== rpoB DNA-directed RNA polymerase subunit beta in Enterococcus faecalis [Q82Z40] ==

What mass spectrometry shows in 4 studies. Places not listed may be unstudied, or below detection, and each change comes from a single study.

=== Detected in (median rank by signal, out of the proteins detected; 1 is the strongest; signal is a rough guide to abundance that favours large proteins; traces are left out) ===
• cultured cells	no. 36 of 1700 (3 studies, 9 to 220)

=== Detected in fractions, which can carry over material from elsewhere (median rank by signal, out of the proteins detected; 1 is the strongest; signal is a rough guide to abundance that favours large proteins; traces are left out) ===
• cultured cells, soluble fraction	no. 130 of 1500 (1 study)

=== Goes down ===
• Enterococcus faecalis OG1RF cultures in BHI broth; 4 h vs 1 h after dilution into fresh BHI: 1.4-fold (n=3)
• Enterococcus faecalis OG1RF cultures in BHI broth; 6 h vs 1 h after dilution into fresh BHI: 2.5-fold (n=3)